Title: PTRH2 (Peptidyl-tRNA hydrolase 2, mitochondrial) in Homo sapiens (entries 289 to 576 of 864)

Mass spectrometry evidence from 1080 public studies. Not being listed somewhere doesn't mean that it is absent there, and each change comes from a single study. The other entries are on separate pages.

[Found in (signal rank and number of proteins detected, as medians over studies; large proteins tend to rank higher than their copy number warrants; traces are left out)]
- colorectal tumor | no. 2200 of 6100 (3 studies, 1900 to 2300)
- lung adenocarcinoma cells | no. 2400 of 7100 (2 studies, 1500 to 3300)
- LNCaP-abl cells | no. 1200 of 1900 (1 study)
- OV81.2 cells | no. 2400 of 7200 (1 study)
- meibomian gland carcinoma cells | no. 1700 of 3800 (1 study)
- cytotrophoblast progenitor cells | no. 1500 of 2900 (1 study)
- monocyte-derived macrophages | no. 2100 of 5700 (6 studies, 1100 to 3300)
- DLD-1 cells | no. 1800 of 4200 (8 studies, middle half 1200 to 2000)
- T-ALL cells | no. 2000 of 4800 (2 studies, 1000 to 2900)
- RT-112 cells | no. 1400 of 2600 (1 study)
- Calu-3 cells | no. 2400 of 7400 (2 studies, 1900 to 3000)
- Hep3B2.1-7 cells | no. 2300 of 6600 (1 study)
- Caco-2 cells (Homo sapiens with Severe acute respiratory syndrome coronavirus 2) | no. 2000 of 4900 (3 studies, 1300 to 2400)
- JJN-3 cells | no. 2600 of 8400 (1 study)
- NCI-H1975 cells | no. 2100 of 5500 (2 studies, 1800 to 2500)
- hTERT RPE-1 cells | no. 2400 of 7100 (3 studies, 1600 to 4100)
- podocytes | no. 1500 of 2700 (2 studies, 1400 to 1500)
- Flp-In 293 cells | no. 2500 of 7700 (1 study)
- adrenal gland | no. 2300 of 6300 (3 studies, 1200 to 3300)
- HSMM-C3 cells | no. 1800 of 4100 (1 study)
- LN-18 cells | no. 1400 of 2300 (1 study)
- HEL cells | no. 2100 of 5500 (1 study)
- HCCLM3 cells | no. 2200 of 5800 (1 study)
- D283 Med cells | no. 2800 of 9600 (1 study)
- glioma stem cells | no. 2400 of 7000 (3 studies, 1400 to 3800)
- lung tumor | no. 2200 of 5700 (4 studies, 1600 to 3300)
- AsPC-1 cells | no. 2100 of 5300 (2 studies, 2000 to 2200)
- A375 cells | no. 2200 of 5900 (12 studies, middle half 1700 to 2600)
- Huh7 cells (Homo sapiens with Severe acute respiratory syndrome coronavirus 2) | no. 2200 of 5900 (2 studies, 1900 to 2600)
- KMS-34 cells | no. 2000 of 4700 (1 study)
- bronchial epithelial cells (Homo sapiens with Severe acute respiratory syndrome coronavirus 2) | no. 2100 of 5400 (1 study)
- UPMM2 cells | no. 1600 of 3000 (1 study)
- ABC-1 cells | no. 1700 of 3300 (1 study)
- 1411H cells | no. 1300 of 2100 (1 study)
- SKOV3-IP1 cells | no. 2300 of 6300 (1 study)
- A549-hACE2 cells | no. 2400 of 6700 (1 study)
- head and neck squamous cell carcinoma tumor | no. 2800 of 9200 (1 study)
- intestinal epithelial cell monolayers | no. 2200 of 5500 (1 study)
- A549-hACE2 cells (Homo sapiens with Severe acute respiratory syndrome coronavirus 2) | no. 2400 of 6700 (1 study)
- iPS cells | no. 1700 of 3400 (5 studies, 840 to 2300)
- BT-20 cells | no. 2300 of 6000 (2 studies, 1700 to 2900)
- JSQ-3 cells | no. 1700 of 3300 (1 study)
- stem cell-derived cerebral organoids | no. 2200 of 5600 (1 study)
- monocyte-derived mature dendritic cells | no. 1800 of 3900 (1 study)
- bronchial epithelial cells | no. 2000 of 4600 (2 studies, 1900 to 2100)
- H1975 cells | no. 1600 of 3000 (1 study)
- SK-MEL-28 cells | no. 2500 of 7000 (2 studies, 1900 to 3100)
- Calu-3 cells (Homo sapiens with Severe acute respiratory syndrome coronavirus 2) | no. 2600 of 7400 (4 studies, 1800 to 3400)
- N/TERT keratinocytes | no. 2000 of 4700 (1 study)
- SU-DIPGXIII cells | no. 1500 of 2600 (1 study)
- astrocytes (Homo sapiens with Human immunodeficiency virus 1 with Severe acute respiratory syndrome coronavirus 2) | no. 2200 of 5600 (1 study)
- diffuse intrinsic pontine glioma cells | no. 1500 of 2600 (1 study)
- HaCaT cells | no. 2300 of 5800 (5 studies, 880 to 4400)
- parietal cortex | no. 1800 of 3700 (1 study)
- ovarian tumor | no. 2600 of 7300 (3 studies, 2100 to 3200)
- H1299 cells | no. 2600 of 7300 (3 studies, 2300 to 4600)
- LS174T cells | no. 2100 of 4700 (2 studies, 2000 to 2200)
- OVCAR-8 cells | no. 2300 of 6000 (3 studies, 1400 to 3700)
- PEER cells | no. 1700 of 3400 (1 study)
- monocyte-derived mature dendritic cells (Homo sapiens with Human alphaherpesvirus 2) | no. 1900 of 3900 (1 study)
- MDA-MB-415 cells | no. 1900 of 4000 (1 study)
- aortic endothelial cells | no. 2400 of 6100 (2 studies, 2200 to 2600)
- monocyte-derived mature dendritic cells (Homo sapiens with Human alphaherpesvirus 1) | no. 1900 of 3900 (1 study)
- VL-17A cells | no. 2400 of 6100 (1 study)
- dermal lymphatic endothelial cells | no. 2100 of 4600 (1 study)
- IMR-32 cells | no. 1700 of 3200 (1 study)
- astrocytes (Homo sapiens with Severe acute respiratory syndrome coronavirus 2) | no. 2300 of 5600 (1 study)
- Flp-In T-REx 293 cells | no. 2800 of 8300 (1 study)
- breast tumor | no. 1700 of 3200 (3 studies, 1600 to 2000)
- liver | no. 2100 of 4800 (17 studies, middle half 1400 to 2600)
- WPMY-1 cells | no. 1700 of 3100 (1 study)
- CHLA-266 cells | no. 1600 of 2700 (1 study)
- left ventricle myocardium | no. 1600 of 2700 (1 study)
- MEL202 R625G-DEG cells | no. 2700 of 7900 (1 study)
- A375R cells | no. 2300 of 5600 (1 study)
- UPMD2 cells | no. 1700 of 3200 (1 study)
- skin fibroblasts | no. 2100 of 4500 (6 studies, 1700 to 3900)
- pancreatic cancer cell lines | no. 1800 of 3500 (1 study)
- MDA-MB-231-LM2 cells | no. 2300 of 5600 (1 study)
- HT-1080 cells | no. 2200 of 5000 (5 studies, 1200 to 3500)
- bone marrow mesenchymal stem cells | no. 2000 of 4000 (3 studies, 900 to 4200)
- placenta barrier model | no. 2600 of 7000 (1 study)
- A-498 cells | no. 2300 of 5300 (2 studies, 1600 to 3000)
- A431 cells | no. 2400 of 6200 (4 studies, 1700 to 2800)
- esophagus | no. 2000 of 3900 (2 studies, 750 to 3200)
- peripheral blood leukocytes | no. 2000 of 4100 (1 study)
- GAMG cells | no. 2600 of 7000 (2 studies, 2000 to 3200)
- MD55A3 cells | no. 2700 of 7700 (1 study)
- occipital cortex | no. 1900 of 3800 (1 study)
- LGG275 astrocytoma cells | no. 2300 of 5300 (1 study)
- cancer cell lines | no. 2600 of 6900 (2 studies, 1700 to 3500)
- frontal cortex | no. 1900 of 3700 (1 study)
- mature monocyte-derived dendritic cells (Homo sapiens with human herpesvirus 2) | no. 1900 of 3800 (1 study)
- H441 cells | no. 2800 of 7700 (2 studies, 2100 to 3500)
- HBLAK cells | no. 1500 of 2400 (1 study)
- iPSC-derived neurons | no. 2600 of 6800 (6 studies, 970 to 3700)
- PNT1A cells | no. 2300 of 5300 (1 study)
- imBMEP-A cells | no. 1900 of 3500 (1 study)
- NCI-H1650 cells | no. 1800 of 3300 (1 study)
- liver metastasis | no. 2600 of 7000 (1 study)
- platelets | no. 1900 of 3500 (2 studies, 1500 to 2300)
- HGEK-16 gingival keratinocytes (Homo sapiens with Aggregatibacter aphrophilus) | no. 1800 of 3300 (1 study)
- skin tumor | no. 2600 of 6500 (1 study)
- nasal epithelium ALI culture | no. 2100 of 4300 (1 study)
- double-positive cells | no. 2400 of 5800 (1 study)
- HFF-1 cells | no. 2300 of 5400 (3 studies, 1100 to 3200)
- Caco-2 cells | no. 2200 of 4900 (4 studies, 460 to 2600)
- Huh7 cells (Homo sapiens with MERS coronavirus) | no. 2600 of 6900 (1 study)
- HSC-6 cells | no. 1800 of 3200 (1 study)
- NCI-H292 cells | no. 2500 of 6000 (1 study)
- skeletal muscle | no. 2200 of 4900 (2 studies, 1500 to 3000)
- pancreatic islets | no. 2700 of 6900 (1 study)
- OPM-2 cells | no. 2900 of 8100 (1 study)
- SUM159PT cells | no. 2400 of 5600 (5 studies, 1200 to 3200)
- colon organoids | no. 2400 of 5400 (2 studies, 1800 to 3000)
- 2-cell embryo | no. 2500 of 6100 (1 study)
- bronchoalveolar lavage fluid | no. 2200 of 4600 (1 study)
- left ventricle | no. 2500 of 5600 (4 studies, 2300 to 3500)
- T cells | no. 2100 of 4000 (5 studies, 1100 to 3100)
- HGEK-16 gingival keratinocytes | no. 1800 of 3100 (1 study)
- UT-7 cells | no. 2500 of 5900 (1 study)
- iris | no. 1700 of 2800 (1 study)
- OCI-AML2 cells | no. 2400 of 5200 (2 studies, 1500 to 3300)
- CD8+ CAR-T cells | no. 2600 of 6400 (1 study)
- peripheral blood AML blasts | no. 2500 of 5500 (1 study)
- QH cells | no. 2000 of 3500 (1 study)
- GP2d cells | no. 2600 of 6200 (1 study)
- sonicate fluid | no. 1700 of 2700 (1 study)
- bone marrow mesenchymal stromal cells | no. 2300 of 4800 (2 studies, 2200 to 2400)
- brain microvascular endothelial cells | no. 2300 of 4900 (5 studies, 1800 to 2800)
- olfactory neuroepithelial cells | no. 1800 of 2900 (1 study)
- 1321N1 cells | no. 3500 of 11000 (1 study)
- H1944 cells | no. 1700 of 2700 (1 study)
- endometrium | no. 2100 of 4000 (1 study)
- aortic smooth muscle cells | no. 2400 of 5300 (1 study)
- HGEK-16 gingival keratinocytes (Homo sapiens with Aggregatibacter actinomycetemcomitans) | no. 1900 of 3300 (1 study)
- glioblastoma cells | no. 2700 of 6400 (5 studies, 1100 to 3600)
- NALM-6 cells | no. 3000 of 8100 (1 study)
- HEK293 Flp-In cells | no. 3100 of 8400 (1 study)
- VCaP cells | no. 2700 of 6300 (2 studies, 2500 to 2800)
- KG-1 cells | no. 2600 of 6000 (1 study)
- SK-N-BE(2) cells | no. 2700 of 6600 (2 studies, 1400 to 4100)
- HFFF-TERT fibroblasts (Homo sapiens with human cytomegalovirus) | no. 2600 of 5800 (1 study)
- MFM223 and MDA-MB-231 cells | no. 2800 of 6900 (1 study)
- neurons | no. 2600 of 5800 (1 study)
- tumor-associated macrophages | no. 2300 of 4700 (2 studies, 1500 to 3200)
- activated CD4+ T cells | no. 2000 of 3400 (1 study)
- nasal epithelium ALI culture (Homo sapiens with Severe acute respiratory syndrome coronavirus 2) | no. 2200 of 4300 (1 study)
- mature monocyte-derived dendritic cells (Homo sapiens with human herpesvirus 1) | no. 2100 of 3800 (1 study)
- fibroblasts | no. 2800 of 6800 (5 studies, 1400 to 4500)
- telencephalic organoids | no. 2600 of 5900 (1 study)
- DKFZ-BT40 cells | no. 2600 of 5600 (1 study)
- cartilage chondrocytes | no. 1900 of 3100 (1 study)
- P12-ICHIKAWA cells | no. 2000 of 3300 (1 study)
- hepatic progenitor cells | no. 2000 of 3400 (1 study)
- H460 cells | no. 2400 of 4800 (2 studies, 1500 to 3200)
- brain | no. 2500 of 5100 (3 studies, 2200 to 3400)
- Huh7 cells (Homo sapiens with SARS coronavirus) | no. 2800 of 6500 (1 study)
- CCRF-CEM cells | no. 2100 of 3600 (1 study)
- HFFF2 cells (Homo sapiens with Human betaherpesvirus 5) | no. 2900 of 6800 (1 study)
- MUTZ-3 cells | no. 2300 of 4200 (1 study)
- PLB-985 cells | no. 2700 of 5900 (1 study)
- coronary artery smooth muscle cells | no. 2100 of 3600 (2 studies, 1800 to 2400)
- HPDE cells | no. 1800 of 2500 (1 study)
- IGROV1 cells | no. 2500 of 5200 (1 study)
- kidney cortex | no. 2800 of 6200 (1 study)
- HPAF-II cells | no. 1800 of 2700 (3 studies, 730 to 2300)
- THP-1 macrophages | no. 2500 of 4900 (7 studies, 1500 to 4000)
- peripheral blood mononuclear cells | no. 2700 of 5900 (3 studies, 2500 to 3800)
- jejunal mucosa | no. 2800 of 6400 (1 study)
- KG-1a cells | no. 2700 of 6000 (1 study)
- SW620 cells | no. 2900 of 6700 (4 studies, 1100 to 3300)
- left atrium | no. 2600 of 5300 (1 study)
- SW48 cells | no. 2100 of 3400 (1 study)
- urothelial tumoroids | no. 2200 of 3800 (1 study)
- Ishikawa cells | no. 2600 of 5400 (2 studies, 1800 to 3400)
- pancreatic tumor epithelium | no. 2000 of 3200 (1 study)
- ME-1 cells | no. 2700 of 5800 (1 study)
- RPTEC/TERT1 cells | no. 2300 of 4000 (1 study)
- iPSC-derived cardiomyocytes | no. 2800 of 6200 (5 studies, 1900 to 3500)
- HK-2 cells (Homo sapiens with Severe acute respiratory syndrome coronavirus 2) | no. 2400 of 4300 (1 study)
- KARPAS-45 cells | no. 2100 of 3400 (1 study)
- brainstem organoids | no. 2000 of 3000 (1 study)
- mature monocyte-derived dendritic cells | no. 2200 of 3800 (1 study)
- colon mucosa | no. 2400 of 4600 (2 studies, 2100 to 2800)
- right atrium | no. 2600 of 5200 (2 studies, 2500 to 2700)
- KGN cells | no. 2400 of 4600 (2 studies, 2200 to 2700)
- U937 cells | no. 2800 of 5800 (5 studies, 1900 to 3700)
- dermal microvascular endothelial cells | no. 3000 of 6700 (2 studies, 2100 to 3800)
- THP-1 cells | no. 2800 of 5900 (13 studies, middle half 2400 to 3300)
- cholangiocytes | no. 3100 of 7500 (1 study)
- CD34+ bone marrow cells | no. 2300 of 4100 (1 study)
- urothelial tumor cells | no. 2200 of 3700 (1 study)
- MM6 cells | no. 2800 of 5900 (1 study)
- MOLT-16 cells | no. 2100 of 3400 (1 study)
- pancreatic duct-like organoids | no. 2600 of 5200 (2 studies, 2600 to 2700)
- MM.1S cells | no. 2700 of 5400 (7 studies, 1400 to 4100)
- HBEC3-KT cells | no. 2500 of 4600 (1 study)
- neutrophils | no. 2300 of 3800 (2 studies, 1200 to 3300)
- HGEK-16 gingival keratinocytes (Homo sapiens with Aggregatibacter aphrophilus with Aggregatibacter actinomycetemcomitans) | no. 2100 of 3300 (1 study)
- T2 cells | no. 2500 of 4700 (1 study)
- patient-derived tumoroids | no. 3000 of 6600 (1 study)
- HFFF-TERT fibroblasts (Homo sapiens with Vaccinia virus) | no. 3100 of 6900 (2 studies, 2900 to 3300)
- paraganglioma | no. 2200 of 3500 (1 study)
- LOUCY cells | no. 2300 of 3600 (1 study)
- right atrial appendage | no. 2300 of 3900 (1 study)
- SCC-25 cells | no. 2100 of 3300 (1 study)
- induced neurons | no. 3300 of 7600 (3 studies, 2600 to 3900)
- ML-2 cells | no. 2800 of 5800 (1 study)
- iPSC-derived midbrain dopaminergic neurons | no. 3100 of 6800 (2 studies, 2800 to 3400)
- iPSC-derived dopaminergic neurons | no. 3500 of 8800 (1 study)
- OCI-AML5 cells | no. 2900 of 5900 (1 study)
- MDA-MB-468 cells | no. 2800 of 5600 (5 studies, 1800 to 4500)
- DKFZ-BT66 cells | no. 2800 of 5700 (1 study)
- cardiac organoids | no. 3100 of 6600 (1 study)
- ARPE-19 cells | no. 3100 of 6600 (2 studies, 2500 to 3600)
- 22Rv1 cells | no. 2700 of 5100 (6 studies, 1200 to 2900)
- sperm | no. 2700 of 5000 (3 studies, 2400 to 3200)
- synovial fibroblasts | no. 2900 of 6000 (1 study)
- cardiac microtissue | no. 2200 of 3300 (1 study)
- colon | no. 2700 of 4800 (3 studies, 2300 to 3000)
- Mono-Mac-6 cells | no. 3000 of 6000 (1 study)
- SKM-1 cells | no. 3000 of 6000 (1 study)
- HEL92.1.7 cells | no. 3000 of 5800 (1 study)
- HFFF-TERT fibroblasts | no. 3200 of 6900 (2 studies, 2900 to 3500)
- A2780 cells | no. 3300 of 7300 (3 studies, 2400 to 4200)
- myocardium | no. 3000 of 6000 (1 study)
- naive pluripotent stem cells | no. 2600 of 4300 (1 study)
- kidney tubular epithelial cells | no. 3800 of 9200 (1 study)
- MOLT-4 cells | no. 3100 of 6100 (1 study)
- iPSC-derived podocytes | no. 2300 of 3400 (1 study)
- EOL-1 cells | no. 3000 of 5900 (1 study)
- retinal pigment epithelium | no. 3300 of 7100 (1 study)
- iPSC-derived cardiac cells | no. 3300 of 6800 (1 study)
- HSB-2 cells | no. 2300 of 3300 (1 study)
- LX-2 cells | no. 3400 of 7300 (2 studies)
- thyroid gland | no. 2500 of 4000 (1 study)
- iPSC-derived myoblasts | no. 3000 of 5700 (1 study)
- WaGa cells (Homo sapiens with Merkel cell polyomavirus) | no. 2600 of 4200 (1 study)
- HMy2.C1R cells | no. 3500 of 7700 (1 study)
- SK-BR-3 cells | no. 3000 of 5600 (1 study)
- foreskin fibroblasts | no. 2900 of 5100 (2 studies, 1500 to 4300)
- iPSC-derived neuronal cells | no. 3500 of 7600 (1 study)
- temporal lobe | no. 2500 of 3800 (1 study)
- AGS cells | no. 2900 of 5300 (3 studies, 2200 to 3000)
- pancreatic tumor | no. 3700 of 8200 (2 studies, 3300 to 4000)
- bone marrow mesenchymal progenitor cells | no. 2400 of 3500 (1 study)
- Ewing sarcoma xenograft tumors (Homo sapiens with Mus musculus) | no. 3000 of 5600 (1 study)
- tumor pericytes | no. 3100 of 5600 (1 study)
- NCI-H929 cells | no. 3800 of 8500 (1 study)
- BJ-5ta cells | no. 3300 of 6400 (1 study)
- tonsil | no. 2900 of 5000 (1 study)
- blood platelets | no. 2700 of 4100 (1 study)
- cerebellum | no. 2600 of 3900 (1 study)
- JeKo-1 cells | no. 3100 of 5500 (1 study)
- ES-2 cells | no. 2900 of 4800 (1 study)
- PL-21 cells | no. 3200 of 5700 (1 study)
- SIG-M5 cells | no. 3200 of 5800 (1 study)
- metastatic pancreatic ductal adenocarcinoma tumor | no. 3500 of 7000 (1 study)
- H9 embryonic stem cells | no. 2800 of 4600 (1 study)
- HEK293A cells | no. 2800 of 4400 (1 study)
- urinary bladder | no. 2900 of 4600 (1 study)
- SK-OV-3 cells | no. 2900 of 4900 (2 studies, 2600 to 3300)
- MKL-1 cells (Homo sapiens with Merkel cell polyomavirus) | no. 2600 of 3900 (1 study)
- iPSC-derived cortical neurons | no. 3100 of 5500 (2 studies, 2800 to 3500)
- SiHa cells (Homo sapiens with Human papillomavirus type 16) | no. 2700 of 3900 (1 study)
- BT-549 cells | no. 3600 of 7200 (2 studies, 3400 to 3800)
- luminal progenitor cells | no. 3200 of 5800 (1 study)
- GSC456 glioblastoma stem cells | no. 3600 of 7000 (1 study)
- HFFF-TERT fibroblasts (Homo sapiens with Human betaherpesvirus 5) | no. 3600 of 7000 (2 studies, 3500 to 3600)
- high-grade glioma | no. 2900 of 4600 (1 study)
- exocrine pancreas parenchyma | no. 3300 of 5900 (1 study)
- embryoid bodies | no. 3700 of 7200 (1 study)
- neural stem cells | no. 4000 of 8400 (2 studies, 3800 to 4200)
- skin-derived mast cells | no. 2800 of 4100 (1 study)
- NCI-H660 cells | no. 4200 of 9500 (1 study)
- osteoblasts | no. 3700 of 7100 (1 study)
- SET-2 cells | no. 3400 of 5900 (1 study)
- OKF6/TERT1 cells | no. 2800 of 4100 (1 study)
- cortical organoids | no. 3300 of 5500 (2 studies)
- NB4 cells | no. 3400 of 6000 (1 study)
- skin | no. 3000 of 4500 (2 studies, 2500 to 3400)
- SD-1 cells | no. 3300 of 5700 (1 study)
- NCI-H1568 cells | no. 3700 of 7200 (1 study)
- dental pulp stem cells | no. 2900 of 4400 (1 study)
- KM12C cells | no. 3600 of 6800 (1 study)
- iPSC-derived neural cells | no. 4000 of 8300 (1 study)
- Mast97 cells | no. 4200 of 8700 (1 study)